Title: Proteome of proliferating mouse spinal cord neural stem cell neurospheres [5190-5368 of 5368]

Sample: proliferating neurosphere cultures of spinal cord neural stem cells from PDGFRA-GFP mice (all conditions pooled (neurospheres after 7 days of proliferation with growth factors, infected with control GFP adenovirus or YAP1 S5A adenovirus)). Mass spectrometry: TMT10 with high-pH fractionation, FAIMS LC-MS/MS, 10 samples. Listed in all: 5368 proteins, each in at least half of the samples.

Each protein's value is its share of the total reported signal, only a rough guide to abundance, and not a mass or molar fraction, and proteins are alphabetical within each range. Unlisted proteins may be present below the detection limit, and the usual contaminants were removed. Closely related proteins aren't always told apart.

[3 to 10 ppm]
{"Gene name": "Cep76", "Description": "Centrosomal protein of 76 kDa"}
{"Gene name": "Dgki", "Description": "Diacylglycerol kinase iota"}
{"Gene name": "Prpf18", "Description": "Pre-mRNA-splicing factor 18"}

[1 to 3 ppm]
{"Gene": "Aar2", "Description": "Protein AAR2 homolog"}
{"Gene": "Acsf3", "Description": "Malonate--CoA ligase ACSF3, mitochondrial"}
{"Gene": "Adamts1", "Description": "A disintegrin and metalloproteinase with thrombospondin motifs 1"}
{"Gene": "Adamtsl3", "Description": "ADAMTS-like 3"}
{"Gene": "Aff4", "Description": "AF4/FMR2 family member 4"}
{"Gene": "Akap5", "Description": "A-kinase anchor protein 5"}
{"Gene": "Alg9", "Description": "Alpha-1,2-mannosyltransferase ALG9"}
{"Gene": "Ammecr1l", "Description": "AMMECR1-like protein"}
{"Gene": "Ankrd11", "Description": "Ankyrin repeat domain-containing protein 11"}
{"Gene": "Ap3m2", "Description": "AP-3 complex subunit mu-2"}
{"Gene": "Apbb2", "Description": "Amyloid beta precursor protein binding family B member 2"}
{"Gene": "Arhgef11", "Description": "Rho guanine nucleotide exchange factor 11"}
{"Gene": "Ash1l", "Description": "Histone-lysine N-methyltransferase ASH1L"}
{"Gene": "Atf2", "Description": "Cyclic AMP-dependent transcription factor ATF-2"}
{"Gene": "Atr", "Description": "Serine/threonine-protein kinase ATR"}
{"Gene": "Atrnl1", "Description": "Attractin-like protein 1"}
{"Gene": "Bag4", "Description": "BAG family molecular chaperone regulator 4"}
{"Gene": "Brip1", "Description": "Fanconi anemia group J protein homolog"}
{"Gene": "Cadm4", "Description": "Cell adhesion molecule 4"}
{"Gene": "Calb2", "Description": "Calretinin"}
{"Gene": "Cbx2", "Description": "Chromobox protein homolog 2"}
{"Gene": "Cenph", "Description": "Centromere protein H"}
{"Gene": "Cmss1", "Description": "Protein CMSS1"}
{"Gene": "Cmtm6", "Description": "CKLF-like MARVEL transmembrane domain-containing protein 6"}
{"Gene": "Col3a1", "Description": "Collagen alpha-1(III) chain"}
{"Gene": "Ctnna2", "Description": "Catenin alpha-2"}
{"Gene": "Derl2", "Description": "Derlin-2"}
{"Gene": "Dlg5", "Description": "Disks large homolog 5"}
{"Gene": "Dnajb2", "Description": "DnaJ homolog subfamily B member 2"}
{"Gene": "Eef1akmt4/Eef1akmt4-Ece2", "Description": "EEF1A lysine methyltransferase 4"}
{"Gene": "Ercc5", "Description": "DNA excision repair protein ERCC-5"}
{"Gene": "Esrra", "Description": "Steroid hormone receptor ERR1"}
{"Gene": "Exog", "Description": "Nuclease EXOG, mitochondrial"}
{"Gene": "Fam193a", "Description": "Protein FAM193A"}
{"Gene": "Fam193b", "Description": "Protein FAM193B"}
{"Gene": "Fem1c", "Description": "Protein fem-1 homolog C"}
{"Gene": "Fez1", "Description": "Fasciculation and elongation protein zeta-1"}
{"Gene": "Fez2", "Description": "Fasciculation and elongation protein zeta-2"}
{"Gene": "Firrm", "Description": "FIGNL1-interacting regulator of recombination and mitosis"}
{"Gene": "Fyco1", "Description": "FYVE and coiled-coil domain-containing protein 1"}
{"Gene": "Fzr1", "Description": "Fizzy-related protein homolog"}
{"Gene": "Garem2", "Description": "GRB2-associated and regulator of MAPK protein 2"}
{"Gene": "Gba2", "Description": "Non-lysosomal glucosylceramidase"}
{"Gene": "Gde1", "Description": "Glycerophosphodiester phosphodiesterase 1"}
{"Gene": "Gga3", "Description": "ADP-ribosylation factor-binding protein GGA3"}
{"Gene": "Glmp", "Description": "Glycosylated lysosomal membrane protein"}
{"Gene": "Gm4631", "Description": "Novel KRAB box and zinc finger, C2H2 type domain containing protein"}
{"Gene": "Gnpda2", "Description": "Glucosamine-6-phosphate deaminase 2"}
{"Gene": "Gprasp3", "Description": "G protein-coupled receptor associated sorting protein 3"}
{"Gene": "H6pd", "Description": "GDH/6PGL endoplasmic bifunctional protein"}
{"Gene": "Ikbkb", "Description": "Inhibitor of nuclear factor kappa-B kinase subunit beta"}
{"Gene": "Irs1", "Description": "Insulin receptor substrate 1"}
{"Gene": "Jak1", "Description": "Tyrosine-protein kinase JAK1"}
{"Gene": "Jmjd7", "Description": "Bifunctional peptidase and (3S)-lysyl hydroxylase Jmjd7"}
{"Gene": "Kank1", "Description": "KN motif and ankyrin repeat domains 1"}
{"Gene": "Krit1", "Description": "Krev interaction trapped protein 1"}
{"Gene": "L3mbtl3", "Description": "Lethal(3)malignant brain tumor-like protein 3"}
{"Gene": "Lrrn1", "Description": "Leucine-rich repeat neuronal protein 1"}
{"Gene": "Matn2", "Description": "Matrilin-2"}
{"Gene": "Med25", "Description": "Mediator of RNA polymerase II transcription subunit 25"}
{"Gene": "Mettl17", "Description": "Ribosome assembly protein METTL17, mitochondrial"}
{"Gene": "Mlh1", "Description": "DNA mismatch repair protein Mlh1"}
{"Gene": "Mvp", "Description": "Major vault protein"}
{"Gene": "Nbn", "Description": "Nibrin"}
{"Gene": "Ndfip1", "Description": "NEDD4 family-interacting protein 1"}
{"Gene": "Nhp2", "Description": "H/ACA ribonucleoprotein complex subunit 2"}
{"Gene": "Nos1ap", "Description": "Carboxyl-terminal PDZ ligand of neuronal nitric oxide synthase protein"}
{"Gene": "Opcml", "Description": "Opioid binding protein/cell adhesion molecule-like"}
{"Gene": "Osbpl2", "Description": "Oxysterol-binding protein-related protein 2"}
{"Gene": "Pcp4l1", "Description": "Purkinje cell protein 4-like protein 1"}
{"Gene": "Pde3b/Pde3a", "Description": "cGMP-inhibited 3',5'-cyclic phosphodiesterase 3B"}
{"Gene": "Pdp1", "Description": "[Pyruvate dehydrogenase [acetyl-transferring]]-phosphatase 1, mitochondrial"}
{"Gene": "Per1", "Description": "Period circadian protein homolog 1"}
{"Gene": "Pik3cb", "Description": "Phosphatidylinositol 4,5-bisphosphate 3-kinase catalytic subunit beta isoform"}
{"Gene": "Pik3r2", "Description": "Phosphatidylinositol 3-kinase regulatory subunit beta"}
{"Gene": "Plekhh2", "Description": "Pleckstrin homology domain-containing family H member 2"}
{"Gene": "Pop7", "Description": "Ribonuclease P protein subunit p20"}
{"Gene": "Ppm1l", "Description": "Protein phosphatase 1L"}
{"Gene": "Ppp1r37", "Description": "Protein phosphatase 1 regulatory subunit 37"}
{"Gene": "Pxk", "Description": "PX domain-containing protein kinase-like protein"}
{"Gene": "Rab28", "Description": "Ras-related protein Rab-28"}
{"Gene": "Ranbp6", "Description": "Ran-binding protein 6"}
{"Gene": "Rapgef1", "Description": "CRK SH3-binding GNRP"}
{"Gene": "Rlim", "Description": "E3 ubiquitin-protein ligase RLIM"}
{"Gene": "Rnf168", "Description": "E3 ubiquitin-protein ligase RNF168"}
{"Gene": "Rps6kb1", "Description": "Ribosomal protein S6 kinase beta-1"}
{"Gene": "Rpusd2", "Description": "Pseudouridylate synthase RPUSD2"}
{"Gene": "Rufy1", "Description": "RUN and FYVE domain-containing protein 1"}
{"Gene": "Sap130", "Description": "Histone deacetylase complex subunit SAP130"}
{"Gene": "Sass6", "Description": "Spindle assembly abnormal protein 6 homolog"}
{"Gene": "Senp1", "Description": "Sentrin-specific protease 1"}
{"Gene": "Sesn2/Sesn3", "Description": "Sestrin-2"}
{"Gene": "Sf3b5", "Description": "Splicing factor 3B subunit 5"}
{"Gene": "Sik2", "Description": "Serine/threonine-protein kinase SIK2"}
{"Gene": "Slc35a2", "Description": "UDP-galactose translocator"}
{"Gene": "Smcr8", "Description": "Guanine nucleotide exchange protein SMCR8"}
{"Gene": "Snx16", "Description": "Sorting nexin-16"}
{"Gene": "Spry2", "Description": "Protein sprouty homolog 2"}
{"Gene": "Suco", "Description": "SUN domain-containing ossification factor"}
{"Gene": "Sufu", "Description": "Suppressor of fused homolog"}
{"Gene": "Syf2", "Description": "Pre-mRNA-splicing factor SYF2"}
{"Gene": "Sync", "Description": "Syncoilin"}
{"Gene": "Taf4", "Description": "TATA-box binding protein associated factor 4"}
{"Gene": "Taok2", "Description": "Serine/threonine-protein kinase TAO2"}
{"Gene": "Tbc1d1", "Description": "TBC1 domain family member 1"}
{"Gene": "Tceal9", "Description": "Transcription elongation factor A protein-like 9"}
{"Gene": "Telo2", "Description": "Telomere length regulation protein TEL2 homolog"}
{"Gene": "Tmem254", "Description": "Transmembrane protein 254"}
{"Gene": "Tmem62", "Description": "Transmembrane protein 62"}
{"Gene": "Tmem87a", "Description": "Transmembrane protein 87A"}
{"Gene": "Tor1a", "Description": "Torsin-1A"}
{"Gene": "Traf3", "Description": "TNF receptor-associated factor 3"}
{"Gene": "Trafd1", "Description": "TRAF-type zinc finger domain-containing protein 1"}
{"Gene": "Tram2", "Description": "Translocating chain-associated membrane protein 2"}
{"Gene": "Trappc13", "Description": "Trafficking protein particle complex subunit 13"}
{"Gene": "Trappc2", "Description": "Trafficking protein particle complex subunit 2"}
{"Gene": "Trim44", "Description": "Tripartite motif-containing protein 44"}
{"Gene": "Triobp", "Description": "TRIO and F-actin-binding protein"}
{"Gene": "Tsc1", "Description": "Hamartin"}
{"Gene": "Ttc39b", "Description": "Tetratricopeptide repeat protein 39B"}
{"Gene": "Ttc39c", "Description": "Tetratricopeptide repeat protein 39C"}
{"Gene": "Tubgcp5", "Description": "Gamma-tubulin complex component 5"}
{"Gene": "Uaca", "Description": "Uveal autoantigen with coiled-coil domains and ankyrin repeats"}
{"Gene": "Usp16", "Description": "Ubiquitin carboxyl-terminal hydrolase 16"}
{"Gene": "Vps13d", "Description": "Vacuolar protein sorting 13D"}
{"Gene": "Vrk2", "Description": "Serine/threonine-protein kinase VRK2"}
{"Gene": "Wdfy2", "Description": "WD repeat and FYVE domain-containing protein 2"}
{"Gene": "Wdr81", "Description": "WD repeat-containing protein 81"}
{"Gene": "Wwc2", "Description": "Protein WWC2"}
{"Gene": "Xrcc4", "Description": "DNA repair protein XRCC4"}
{"Gene": "Xylt1", "Description": "Xylosyltransferase 1"}
{"Gene": "Yif1a", "Description": "Protein YIF1A"}
{"Gene": "Zcchc4", "Description": "rRNA N(6)-adenosine-methyltransferase ZCCHC4"}
{"Gene": "Zfp871", "Description": "Zinc finger protein 871"}
{"Gene": "Zfp91", "Description": "E3 ubiquitin-protein ligase ZFP91"}
{"Gene": "Zgpat", "Description": "Zinc finger CCCH-type with G patch domain-containing protein"}
{"Gene": "Znf521/Znf423", "Description": "Zinc finger protein 521"}
{"Gene": "Znf703", "Description": "Zinc finger protein 703"}

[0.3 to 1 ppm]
{"Gene": "Acaa1b", "Protein name": "3-ketoacyl-CoA thiolase B, peroxisomal"}
{"Gene": "Ahi1", "Protein name": "Jouberin"}
{"Gene": "Atp9b", "Protein name": "Probable phospholipid-transporting ATPase IIB"}
{"Gene": "Bach1", "Protein name": "Transcription regulator protein BACH1"}
{"Gene": "Bak1", "Protein name": "Bcl-2 homologous antagonist/killer"}
{"Gene": "Casp8", "Protein name": "Caspase-8"}
{"Gene": "Col1a1", "Protein name": "Collagen alpha-1(I) chain"}
{"Gene": "Dpf1", "Protein name": "Zinc finger protein neuro-d4"}
{"Gene": "Haus1", "Protein name": "HAUS augmin-like complex subunit 1"}
{"Gene": "Hdac5", "Protein name": "Histone deacetylase 5"}
{"Gene": "Kdm4c", "Protein name": "Lysine-specific demethylase 4C"}
{"Gene": "Knstrn", "Protein name": "Small kinetochore-associated protein"}
{"Gene": "Lancl3", "Protein name": "LanC-like protein 3"}
{"Gene": "Maea", "Protein name": "E3 ubiquitin-protein transferase MAEA"}
{"Gene": "Mga", "Protein name": "MAX gene-associated protein"}
{"Gene": "Mier1", "Protein name": "Mesoderm induction early response protein 1"}
{"Gene": "Nol4l", "Protein name": "Nucleolar protein 4-like"}
{"Gene": "Pdzrn3", "Protein name": "E3 ubiquitin-protein ligase PDZRN3"}
{"Gene": "Pkn1", "Protein name": "Serine/threonine-protein kinase N1"}
{"Gene": "Polrmt", "Protein name": "DNA-directed RNA polymerase, mitochondrial"}
{"Gene": "Pwwp3b", "Protein name": "PWWP domain-containing DNA repair factor 3B"}
{"Gene": "Rere", "Protein name": "Arginine-glutamic acid dipeptide repeats protein"}
{"Gene": "Samd1", "Protein name": "Sterile alpha motif domain-containing protein 1"}
{"Gene": "Sirt1", "Protein name": "NAD-dependent protein deacetylase sirtuin-1"}
{"Gene": "Slc12a7", "Protein name": "Solute carrier family 12 member 7"}
{"Gene": "Sppl2a", "Protein name": "Signal peptide peptidase-like 2A"}
{"Gene": "Stom", "Protein name": "Stomatin"}
{"Gene": "Ubn2", "Protein name": "Ubinuclein-2"}
{"Gene": "Yae1d1", "Protein name": "Yae1 domain containing 1"}
{"Gene": "Yipf3", "Protein name": "Protein YIPF3"}
{"Gene": "Zhx3", "Protein name": "Zinc fingers and homeoboxes protein 3"}
{"Gene": "Znf12/Rbak", "Protein name": "Zinc finger protein 12"}
{"Gene": "Znf532", "Protein name": "Zinc finger protein 532"}

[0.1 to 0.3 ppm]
{"Gene": "Ccdc88c", "Protein": "Protein Daple"}
{"Gene": "Cstf2t", "Protein": "Cleavage stimulation factor subunit 2 tau variant"}
{"Gene": "Itpr2", "Protein": "Inositol 1,4,5-trisphosphate-gated calcium channel ITPR2"}
{"Gene": "Zfp334", "Protein": "Zinc finger protein 334"}

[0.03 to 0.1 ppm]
{"Gene": "Cpt1c", "Description": "Palmitoyl thioesterase CPT1C"}